Title: DHC1 Inner Arm Dynein Heavy Chain 1/f-alpha heavy chain___(1 of 1) PTHR10676:SF135 - DYNEIN HEAVY CHAIN 10, AXONEMAL in Chlamydomonas reinhardtii

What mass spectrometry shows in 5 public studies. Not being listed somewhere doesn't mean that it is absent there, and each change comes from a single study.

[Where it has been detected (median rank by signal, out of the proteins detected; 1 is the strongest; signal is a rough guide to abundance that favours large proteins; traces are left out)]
- cultured cells  #2100 of 3300 (2 studies, 1900 to 2400)

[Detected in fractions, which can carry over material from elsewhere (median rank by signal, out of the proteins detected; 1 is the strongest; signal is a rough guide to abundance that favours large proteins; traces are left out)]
- flagella, membrane and matrix  #110 of 560 (1 study)
- cilia  #160 of 940 (1 study)
- cultured cells, thylakoid membranes  #240 of 1300 (1 study)